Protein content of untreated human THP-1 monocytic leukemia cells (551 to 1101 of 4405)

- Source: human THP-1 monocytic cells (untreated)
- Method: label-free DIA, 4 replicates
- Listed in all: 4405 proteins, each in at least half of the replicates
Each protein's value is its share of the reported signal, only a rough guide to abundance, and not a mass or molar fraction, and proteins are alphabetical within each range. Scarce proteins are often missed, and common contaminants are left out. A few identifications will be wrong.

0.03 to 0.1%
- ACADVL [P49748]
- ADAR [P55265]
- ADSL [P30566]
- AIP [O00170]
- ANXA11 [P50995]
- APEX1 [P27695]
- ARCN1 [P48444]
- ASNS [P08243]
- ATP6V1G1 [O75348]
- BOLA2 [Q9H3K6]
- BORCS6 [Q96GS4]
- BUB3 [O43684]
- BZW2 [Q9Y6E2]
- CCDC134 [Q9H6E4]
- CES1 [P23141]
- CKAP4 [Q07065]
- CLUH [O75153]
- CNN2 [Q99439]
- COPB2 [P35606]
- CPNE3 [O75131]
- CPSF1 [Q10570]
- CPSF7 [Q8N684]
- DNAJC11 [Q9NVH1]
- DPP7 [Q9UHL4]
- EIF6 [P56537]
- EXOSC10 [Q01780]
- FHOD1 [Q9Y613]
- GALK1 [P51570]
- GDPGP1 [Q6ZNW5]
- HARS1 [P12081]
- HP1BP3 [Q5SSJ5]
- IGF2BP2 [Q9Y6M1]
- JPT2 [Q9H910]
- KPNA2 [P52292]
- LARP1 [Q6PKG0]
- LMAN2 [Q12907]
- LSM8 [O95777]
- MRPL43 [Q8N983]
- MTA2 [O94776]
- NCBP1 [Q09161]
- NDUFS2 [O75306]
- NDUFS3 [O75489]
- NPEPPS [P55786]
- NSD1 [Q96L73]
- NSUN2 [Q08J23]
- PFKFB4 [Q16877]
- PHLPP1 [O60346]
- PLD3 [Q8IV08]
- PLOD3 [O60568]
- POLA2 [Q14181]
- POLR1D [P0DPB6]
- PPCS [Q9HAB8]
- PSMA6 [P60900]
- PSMB1 [P20618]
- PSMB6 [P28072]
- PSMB7 [Q99436]
- PSMC1 [P62191]
- PSME3 [P61289]
- RCN1 [Q15293]
- RPS11 [P62280]
- RPS20 [P60866]
- RTCA [O00442]
- SAR1B [Q9Y6B6]
- SDHB [P21912]
- SEC31A [O94979]
- SMC1A [Q14683]
- SMC3 [Q9UQE7]
- SNX3 [O60493]
- SQOR [Q9Y6N5]
- TCEA1 [P23193]
- TFRC [P02786]
- TKT [P29401]
- USP14 [P54578]

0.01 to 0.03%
- ABCB10 [Q9NRK6]
- ABCE1 [P61221]
- ABHD12 [Q8N2K0]
- ACAA2 [P42765]
- ACAT1 [P24752]
- ACOT1 [Q86TX2]
- ACOT7 [O00154]
- ACTBL2 [Q562R1]
- ACTL6A [O96019]
- ACY1 [Q03154]
- ACYP2 [P14621]
- ADGRE5 [P48960]
- ADPRS [Q9NX46]
- ADSS2 [P30520]
- AGRN [O00468]
- AIF1 [P55008]
- AIFM1 [O95831]
- AK1 [P00568]
- AK3 [Q9UIJ7]
- AK6 [Q9Y3D8]
- ALDH9A1 [P49189]
- ALDOC [P09972]
- ANKHD1 [Q8IWZ3]
- ANXA7 [P20073]
- AP2A1 [O95782]
- APH1B [Q8WW43]
- APLP2 [Q06481]
- APPL1 [Q9UKG1]
- ARF4 [P18085]
- ARFGAP2 [Q8N6H7]
- ARHGAP17 [Q68EM7]
- ARHGAP45 [Q92619]
- ARHGAP9 [Q9BRR9]
- ARHGDIA [P52565]
- ARHGEF1 [Q92888]
- ARHGEF7 [Q14155]
- ARL2 [P36404]
- ARL8B [Q9NVJ2]
- ARMC5 [Q96C12]
- ARPC5L [Q9BPX5]
- ASPSCR1 [Q9BZE9]
- ASS1 [P00966]
- ATAD3A [Q9NVI7]
- ATG2B [Q96BY7]
- ATP13A1 [Q9HD20]
- ATP2A2 [P16615]
- ATP5MF [P56134]
- ATP6V1E1 [P36543]
- AUP1 [Q9Y679]
- BAG2 [O95816]
- BAG6 [P46379]
- BLVRA [P53004]
- BZW1 [Q7L1Q6]
- CARD9 [Q9H257]
- CARHSP1 [Q9Y2V2]
- CARS2 [Q9HA77]
- CASP1 [P29466]
- CCDC124 [Q96CT7]
- CCT4 [P50991]
- CD2BP2 [O95400]
- CDC5L [Q99459]
- CDC73 [Q6P1J9]
- CHD3 [Q12873]
- CHI3L1 [P36222]
- CIAPIN1 [Q6FI81]
- CIT [O14578]
- CLASP2 [O75122]
- CLPTM1L [Q96KA5]
- CLPX [O76031]
- CNDP2 [Q96KP4]
- COG5 [Q9UP83]
- COG7 [P83436]
- COPB1 [P53618]
- COQ7 [Q99807]
- CORO1A [P31146]
- CORO1B [Q9BR76]
- CORO7 [P57737]
- CPSF3 [Q9UKF6]
- CPSF6 [Q16630]
- CPT2 [P23786]
- CRKL [P46109]
- CRYZL1 [O95825]
- CSDE1 [O75534]
- CSTF2 [P33240]
- CTBP2 [P56545]
- CTNND1 [O60716]
- CTR9 [Q6PD62]
- CTSC [P53634]
- CTSD [P07339]
- CTSG [P08311]
- CYFIP1 [Q7L576]
- DBR1 [Q9UK59]
- DCTN1 [Q14203]
- DCTPP1 [Q9H773]
- DDB1 [Q16531]
- DDX1 [Q92499]
- DDX23 [Q9BUQ8]
- DDX27 [Q96GQ7]
- DDX51 [Q8N8A6]
- DDX6 [P26196]
- DENND4A [Q7Z401]
- DIAPH1 [O60610]
- DIS3 [Q9Y2L1]
- DLST [P36957]
- DNAJA3 [Q96EY1]
- DNAJC2 [Q99543]
- DNAJC3 [Q13217]
- DNAJC7 [Q99615]
- DNM2 [P50570]
- DNMT1 [P26358]
- DOCK2 [Q92608]
- DOCK8 [Q8NF50]
- DRG1 [Q9Y295]
- DYNC1H1 [Q14204]
- DYNC1I2 [Q13409]
- EBNA1BP2 [Q99848]
- ECHDC1 [Q9NTX5]
- ECI1 [P42126]
- ECM1 [Q16610]
- EHBP1L1 [Q8N3D4]
- EHD4 [Q9H223]
- EIF2AK2 [P19525]
- EIF3E [P60228]
- EIF4B [P23588]
- EIF4G3 [O43432]
- EPB41L2 [O43491]
- ERAP1 [Q9NZ08]
- ESD [P10768]
- ESYT1 [Q9BSJ8]
- FH [P07954]
- FIBP [O43427]
- FLNB [O75369]
- FRG1 [Q14331]
- FRMD8 [Q9BZ67]
- FSCN1 [Q16658]
- FUBP3 [Q96I24]
- FXR2 [P51116]
- G3BP2 [Q9UN86]
- G6PD [P11413]
- GCN1 [Q92616]
- GET3 [O43681]
- GFM1 [Q96RP9]
- GFPT1 [Q06210]
- GFUS [Q13630]
- GGA2 [Q9UJY4]
- GGACT [Q9BVM4]
- GGH [Q92820]
- GIT2 [Q14161]
- GLMN [Q92990]
- GLOD4 [Q9HC38]
- GMIP [Q9P107]
- GNB1/GNB2 [P62873]
- GOLGA3 [Q08378]
- GOLGA5 [Q8TBA6]
- GOLGB1 [Q14789]
- GOLM1 [Q8NBJ4]
- GOT2 [P00505]
- GPX1 [P07203]
- GRPEL1 [Q9HAV7]
- GSDMD [P57764]
- GTF2I [P78347]
- GTF3C5 [Q9Y5Q8]
- H1-10 [Q92522]
- H1-5 [P16401]
- H2BC12/H2BC12L/H2BC5/… [O60814]
- HAUS6 [Q7Z4H7]
- HCFC1 [P51610]
- HCLS1 [P14317]
- HDAC4 [P56524]
- HECTD1 [Q9ULT8]
- HERC4 [Q5GLZ8]
- HEXA [P06865]
- HEXIM1 [O94992]
- HK2 [P52789]
- HLA-A [P04439]
- HNRNPF [P52597]
- HNRNPH3 [P31942]
- HNRNPUL2 [Q1KMD3]
- HSD17B11 [Q8NBQ5]
- HSD17B12 [Q53GQ0]
- HSD17B4 [P51659]
- HSPE1 [P61604]
- HTT [P42858]
- IDH3A [P50213]
- IFI35 [P80217]
- IGF2R [P11717]
- IMP4 [Q96G21]
- INPP5D [Q92835]
- IPO4 [Q8TEX9]
- IPO5 [O00410]
- ISOC1 [Q96CN7]
- ITGA5 [P08648]
- KDM1A [O60341]
- KIF13B [Q9NQT8]
- KIF21A [Q7Z4S6]
- KIF5B [P33176]
- KTI12 [Q96EK9]
- LARP7 [Q4G0J3]
- LIG3 [P49916]
- LIMK1 [P53667]
- LMAN1 [P49257]
- LONP1 [P36776]
- LRRC40 [Q9H9A6]
- LYAR [Q9NX58]
- LYST [Q99698]
- MAN1B1 [Q9UKM7]
- MAP4 [P27816]
- MAPK1 [P28482]
- MAPK3 [P27361]
- MAPRE1 [Q15691]
- MARS1 [P56192]
- MAT2B [Q9NZL9]
- MAX [P61244]
- ME2 [P23368]
- MEST [Q5EB52]
- MICAL1 [Q8TDZ2]
- MKI67 [P46013]
- MRC2 [Q9UBG0]
- MRE11 [P49959]
- MRPS23 [Q9Y3D9]
- MRPS28 [Q9Y2Q9]
- MSH6 [P52701]
- MTHFD1L [Q6UB35]
- MTHFD2 [P13995]
- MTREX [P42285]
- MVP [Q14764]
- MYBBP1A [Q9BQG0]
- MYO1F [O00160]
- NAA15 [Q9BXJ9]
- NAP1L4 [Q99733]
- NAPA [P54920]
- NAPRT [Q6XQN6]
- NBEAL2 [Q6ZNJ1]
- NCAM2 [O15394]
- NCLN [Q969V3]
- NCSTN [Q92542]
- NDE1 [Q9NXR1]
- NDRG1 [Q92597]
- NDUFA9 [Q16795]
- NEK9 [Q8TD19]
- NEMF [O60524]
- NEPRO [Q6NW34]
- NIF3L1 [Q9GZT8]
- NIN [Q8N4C6]
- NISCH [Q9Y2I1]
- NIT2 [Q9NQR4]
- NOC2L [Q9Y3T9]
- NOL6 [Q9H6R4]
- NRDE2 [Q9H7Z3]
- NUP107 [P57740]
- NUP155 [O75694]
- NUP205 [Q92621]
- NUP214 [P35658]
- NUP35 [Q8NFH5]
- NUP50 [Q9UKX7]
- NUP93 [Q8N1F7]
- NUP98 [P52948]
- OAT [P04181]
- OGDH [Q02218]
- OGFR [Q9NZT2]
- OPA1 [O60313]
- OTUB1 [Q96FW1]
- OTULINL [Q9NUU6]
- OXCT1 [P55809]
- P3H1 [Q32P28]
- P4HA1 [P13674]
- PACSIN2 [Q9UNF0]
- PAK2 [Q13177]
- PATL1 [Q86TB9]
- PAXIP1 [Q6ZW49]
- PBRM1 [Q86U86]
- PCMT1 [P22061]
- PCYOX1L [Q8NBM8]
- PDAP1 [Q13442]
- PDCD6 [O75340]
- PDHX [O00330]
- PDLIM7 [Q9NR12]
- PGLS [O95336]
- PGM2 [Q96G03]
- PGM3 [O95394]
- PGP [A6NDG6]
- PGRMC2 [O15173]
- PHF23 [Q9BUL5]
- PHLDB1 [Q86UU1]
- PKN1 [Q16512]
- PLCG2 [P16885]
- PLD4 [Q96BZ4]
- PMVK [Q15126]
- PNPT1 [Q8TCS8]
- POGLUT3 [Q7Z4H8]
- POLD1 [P28340]
- POLD2 [P49005]
- PPID [Q08752]
- PPM1B [O75688]
- PPM1G [O15355]
- PPP1CB [P62140]
- PPP1CC [P36873]
- PPP1R7 [Q15435]
- PPP2R1B [P30154]
- PPP2R2A [P63151]
- PPP3CA [Q08209]
- PPP4C [P60510]
- PREB [Q9HCU5]
- PRKAA1 [Q13131]
- PRKAR2A [P13861]
- PROCR [Q9UNN8]
- PRPF3 [O43395]
- PRPF4 [O43172]
- PRRC2A [P48634]
- PSMA1 [P25786]
- PSMA7 [O14818]
- PSMB2 [P49721]
- PSMB8 [P28062]
- PSMB9 [P28065]
- PSMC6 [P62333]
- PSMD14 [O00487]
- PSMD6 [Q15008]
- PTPMT1 [Q8WUK0]
- PTPN2 [P17706]
- PTPN7 [P35236]
- PUS1 [Q9Y606]
- PYGB [P11216]
- QARS1 [P47897]
- QKI [Q96PU8]
- RAB1A [P62820]
- RAB21 [Q9UL25]
- RAB5C [P51148]
- RABGAP1L [Q5R372]
- RABL6 [Q3YEC7]
- RANGAP1 [P46060]
- RAP1GDS1 [P52306]
- RASSF2 [P50749]
- RAVER1 [Q8IY67]
- RBCK1 [Q9BYM8]
- RBM12 [Q9NTZ6]
- RBM15 [Q96T37]
- RBM27 [Q9P2N5]
- RBM3 [P98179]
- RBMX [P38159]
- RCC1 [P18754]
- RFC2 [P35250]
- RFC4 [P35249]
- RGS14 [O43566]
- RHOG [P84095]
- RNASEH2A [O75792]
- RNASEH2C [Q8TDP1]
- RNGTT [O60942]
- RO60 [P10155]
- ROCK1 [Q13464]
- RPA2 [P15927]
- RPL17 [P18621]
- RPL9 [P32969]
- RPN2 [P04844]
- RPRD1B [Q9NQG5]
- RPS4X [P62701]
- RPTOR [Q8N122]
- RUNX2 [Q13950]
- S100A11 [P31949]
- SAFB [Q15424]
- SAFB2 [Q14151]
- SAMM50 [Q9Y512]
- SCAMP3 [O14828]
- SCRIB [Q14160]
- SEC23B [Q15437]
- SEC23IP [Q9Y6Y8]
- SEPTIN11 [Q9NVA2]
- SESTD1 [Q86VW0]
- SF3A1 [Q15459]
- SF3A2 [Q15428]
- SF3B1 [O75533]
- SFXN1 [Q9H9B4]
- SGTA [O43765]
- SH3BP1 [Q9Y3L3]
- SH3GL1 [Q99961]
- SHCBP1 [Q8NEM2]
- SHPK [Q9UHJ6]
- SLC25A24 [Q6NUK1]
- SLC3A2 [P08195]
- SLC44A1 [Q8WWI5]
- SLK [Q9H2G2]
- SLMAP [Q14BN4]
- SMARCA2 [P51531]
- SMARCA5 [O60264]
- SMARCC2 [Q8TAQ2]
- SMC2 [O95347]
- SMC4 [Q9NTJ3]
- SMG8 [Q8ND04]
- SNRNP200 [O75643]
- SNRPA1 [P09661]
- SNRPD2 [P62316]
- SON [P18583]
- SORBS3 [O60504]
- SPTBN1 [Q01082]
- SRPK2 [P78362]
- SRPRB [Q9Y5M8]
- SRRT [Q9BXP5]
- SRSF11 [Q05519]
- STK10 [O94804]
- STK38 [Q15208]
- STK4 [Q13043]
- STUB1 [Q9UNE7]
- STX6 [O43752]
- SUCLG2 [Q96I99]
- SUGT1 [Q9Y2Z0]
- SWAP70 [Q9UH65]
- TAB1 [Q15750]
- TAF6 [P49848]
- TALDO1 [P37837]
- TAPBP [O15533]
- TBC1D13 [Q9NVG8]
- TBCB [Q99426]
- TBL1XR1 [Q9BZK7]
- TCOF1 [Q13428]
- TEX10 [Q9NXF1]
- TFAM [Q00059]
- THOC1 [Q96FV9]
- THOP1 [P52888]
- TIAL1 [Q01085]
- TMCO1 [Q9UM00]
- TMED9 [Q9BVK6]
- TNPO3 [Q9Y5L0]
- TOMM34 [Q15785]
- TOMM70 [O94826]
- TPBG [Q13641]
- TPD52L2 [O43399]
- TPR [P12270]
- TRADD [Q15628]
- TRIM21 [P19474]
- TRIM25 [Q14258]
- TRIM33 [Q9UPN9]
- TRMT10C [Q7L0Y3]
- TRRAP [Q9Y4A5]
- TTC1 [Q99614]
- TUBA4A [P68366]
- TUBB4B [P68371]
- TUBG1 [P23258]
- TWF2 [Q6IBS0]
- TXNDC5 [Q8NBS9]
- TYK2 [P29597]
- TYMS [P04818]
- UBA3 [Q8TBC4]
- UBA6 [A0AVT1]
- UBB/UBC/RPS27A/… [P0CG47]
- UBE2M [P61081]
- UBE2O [Q9C0C9]
- UBXN1 [Q04323]
- UCHL5 [Q9Y5K5]
- UFL1 [O94874]
- UGGT1 [Q9NYU2]
- UGP2 [Q16851]
- UMPS [P11172]
- UNC13D [Q70J99]
- UPF1 [Q92900]
- UPRT [Q96BW1]
- UQCC4 [Q4G0I0]
- UQCRC1 [P31930]
- USO1 [O60763]
- USP39 [Q53GS9]
- UTRN [P46939]
- VCL [P18206]
- VDAC1 [P21796]
- VMA12 [Q8N511]
- VPS11 [Q9H270]
- VPS13C [Q709C8]
- VPS25 [Q9BRG1]
- VPS26A [O75436]
- WASHC5 [Q12768]
- WDR26 [Q9H7D7]
- WTAP [Q15007]
- XPO1 [O14980]
- XPO7 [Q9UIA9]
- XRCC6 [P12956]
- YWHAH [Q04917]
- YWHAQ [P27348]
- YY1 [P25490]
- ZC3HAV1 [Q7Z2W4]
- ZHX1 [Q9UKY1]
- ZNF207 [O43670]